**Serine/threonine-protein phosphatase (OJ1202_E07.27) in Oryza sativa**

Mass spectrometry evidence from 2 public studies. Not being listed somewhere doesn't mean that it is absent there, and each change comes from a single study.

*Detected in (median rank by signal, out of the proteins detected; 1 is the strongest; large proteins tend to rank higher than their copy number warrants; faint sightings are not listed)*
- leaf | #3200 of 7700 (2 studies, 2000 to 4400)
- seed | #3500 of 6000 (1 study)

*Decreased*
- 150 mM NaCl (12 h) vs untreated — leaves of two-week-old hydroponically grown rice plants — 4× (n=3)

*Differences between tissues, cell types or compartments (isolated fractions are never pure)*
- seed vs leaf — Oryza sativa — 2.4× lower (n=3)